**IGFBP1 (Insulin-like growth factor-binding protein 1), Homo sapiens [P08833]**

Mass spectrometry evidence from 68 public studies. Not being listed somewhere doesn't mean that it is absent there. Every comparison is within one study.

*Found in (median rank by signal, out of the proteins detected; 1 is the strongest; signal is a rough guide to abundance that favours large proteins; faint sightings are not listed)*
amniotic fluid cells  rank 6 of 1800 (3 studies, 2 to 800)
decidua  rank 140 of 1900 (1 study)
dentin  rank 39 of 120 (1 study)
amnion  rank 400 of 2100 (1 study)
3D intestinal model  rank 310 of 1100 (1 study)
stem cell-derived islets  rank 720 of 4700 (1 study)
skull  rank 750 of 4200 (2 studies, 340 to 1200)
hepatocyte spheroids  rank 670 of 3100 (1 study)
blood plasma  rank 370 of 840 (5 studies, 300 to 570)
3D intestinal model (Homo sapiens with Entamoeba histolytica)  rank 510 of 1200 (1 study)
skull bone marrow  rank 970 of 4300 (1 study)
HepG2 cells  rank 1900 of 7000 (12 studies, middle half 1300 to 3700)
AsPC-1 cells  rank 1600 of 4600 (2 studies, 660 to 2500)
liver spheroids  rank 1800 of 5900 (1 study)
oocytes  rank 1100 of 1900 (1 study)
granulosa cells  rank 2100 of 5700 (1 study)
meninges  rank 1600 of 3100 (1 study)
HepAD38 cells  rank 2300 of 4400 (1 study)
C3A cells  rank 2100 of 3400 (1 study)
carotid atherosclerotic plaque  rank 2500 of 4400 (1 study)
VL-17A cells  rank 2900 of 6100 (1 study)
primary hepatocytes  rank 3300 of 5400 (2 studies, 3200 to 3400)

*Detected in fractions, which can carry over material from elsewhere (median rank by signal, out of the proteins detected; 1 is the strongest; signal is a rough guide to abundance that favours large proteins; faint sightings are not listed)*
amniotic fluid, depleted of abundant proteins (Homo sapiens with Human cytomegalovirus)  rank 21 of 960 (1 study)
AsPC-1 cells, culture medium  rank 39 of 1300 (1 study)
HepG2 cells, culture medium  rank 65 of 1100 (1 study)
amniotic fluid, extracellular vesicles  rank 160 of 3400 (3 studies, 160 to 960)
MDA-MB-231 cells, culture medium  rank 190 of 2800 (2 studies, 140 to 250)
SUIT-2 cells, culture medium  rank 260 of 1900 (1 study)
blood plasma, depleted of abundant proteins  rank 340 of 2200 (2 studies, 260 to 420)
colorectal cancer organoids, culture medium  rank 590 of 3700 (1 study)
colorectal cancer cell lines, culture medium  rank 750 of 4100 (1 study)

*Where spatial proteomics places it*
nucleus (UniProt gives secreted)  NCI-H727 cells

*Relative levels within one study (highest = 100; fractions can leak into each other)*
PLC/PRF/5 cells 100, HepG2 cells 6
colorectal cancer cell lines culture medium 100, cancer-associated fibroblasts culture medium 58, lung cancer cell lines culture medium 52, pancreatic cancer cell lines culture medium 43
AsPC-1 cells 100, MIA PaCa-2 cells 19, PANC-1 cells 14, SW1990 cells 8, down to HPAC cells 2
PLC/PRF/5 cells 100, HepG2 cells 6, PH5CH-LTm cells 4

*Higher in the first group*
osteogenic induction for 14 days vs growth medium (day 0), mock control cells [human ASC/TERT1 adipose-derived mesenchymal stem cells carrying an empty vector]: quantified only in mock day 14 (n=3)
3D culture vs 2D culture [human C3A hepatocellular carcinoma cells]: 5.2× (n=3)
subarachnoid hemorrhage vs control [cerebrospinal fluid from human patients]: 1.8× (n=4)
STM METTL3 inhibitor vs DMSO [secreted proteins in conditioned medium of cultured human cells]: 1.6× (n=4)
5 µM tebufenpyrad (24 h) vs DMSO solvent control [culture medium of differentiated human HepaRG cells]: 6.1× (n=3)
10 µM tebufenpyrad (24 h) vs DMSO solvent control [culture medium of differentiated human HepaRG cells]: 2.9× (n=3)
10 µM tebufenpyrad vs DMSO solvent control, 24 h [culture medium of differentiated human HepaRG cells]: 6.5× (n=3)
serum-free substitute vs fetal bovine serum at seeding, 1 week culture [3D spheroids of primary human hepatocytes]: 2.1× (n=4)
serum-free substitute vs fetal bovine serum at seeding, 2 weeks culture [3D spheroids of primary human hepatocytes]: 2.1× (n=4)
PRMT6 knockout vs none, both in JMJD5 knockout cells [human HepG2 cells]: 3× (n=3)
DFX (iron chelator) treatment vs untreated [human HepG2 cells]: 1.8× (n=3)
palbociclib (7 days) vs DMSO, in serum-containing medium [human MDA-MB-231 breast cancer cells]: 1.3× (n=2)
TGFb1 (20 ng/ml, 5 h) vs untreated, both with control siRNA [conditioned medium of immortalized Duchenne muscular dystrophy human myotubes]: 4.9× (n=3)
IFN-γ (48 h) vs no IFN-γ, both with PTP4A1 siRNA [human NCI-H1944 lung adenocarcinoma cells]: 1.5× (n=3)
crenolanib vs PDGFB [conditioned medium of human pancreatic stellate cells]: quantified only in Crenolanib (n=3)
CKD stage 3 vs healthy controls [urine of adult people]: 28× (n=6)
CKD stage 5 vs healthy controls [urine of adult people]: 47× (n=6)
CKD stage 5 vs CKD stage 1 [urine of adult people]: 29× (n=9)
osteoblastic vs osteolytic prostate cancer bone metastasis [decalcified lumbar vertebral cancellous bone from human cadavers]: 2× (n=14)
100 mM ethanol for 48 h vs untreated [human VL-17A cells (HepG2 derivative overexpressing alcohol dehydrogenase and CYP2E1)]: 2.4× (n=5)

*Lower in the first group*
bleomycin (60 ug/mL, 72 h) vs DMSO control [human A549 lung adenocarcinoma cells]: 2.7× (n=5)
JMJD5 knockout vs wild type [human HepG2 cells]: 1.7× (n=3)
5 uM alpha-amanitin (24 h) vs DMSO control [secretome (conditioned medium) of human Huh-7 cells]: 2.1× (n=2)
erdafitinib-resistant vs parental [human JMSU1 bladder cancer cells]: quantified only in parental (n=3)
lymphocyte-rich hepatocellular carcinoma vs adjacent normal tissue [formalin-fixed paraffin-embedded liver tissue from patients with hepatocellular carcinoma]: 1.6× (n=13)
IFN-γ (24 h) vs no IFN-γ, both with negative control siRNA [human NCI-H1944 lung adenocarcinoma cells]: 1.4× (n=3)
IFN-γ (24 h) vs no IFN-γ, both with PTP4A1 siRNA [human NCI-H1944 lung adenocarcinoma cells]: 1.5× (n=3)

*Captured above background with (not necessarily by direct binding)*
HILPDA-TurboID pull-down vs NES-TurboID pull-down [streptavidin pull-downs from human RCC4 clear cell renal carcinoma cells expressing TurboID fusions]: quantified only in HILPDA bait (n=2)

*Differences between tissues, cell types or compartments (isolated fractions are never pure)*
CAF secretome vs colorectal cancer cell secretome [Homo sapiens culture medium]: 3× lower (n=9)
skull vs pelvis [Homo sapiens]: 5.8× higher (n=15)
skull vs vertebra [Homo sapiens]: 5.1× higher (n=15)

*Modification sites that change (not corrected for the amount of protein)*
S194 phosphorylation (P08833): CRP-XL (10 µg/ml, 5 min) vs resting [washed blood platelets from healthy adult volunteers]: 1.4× lower (n=5)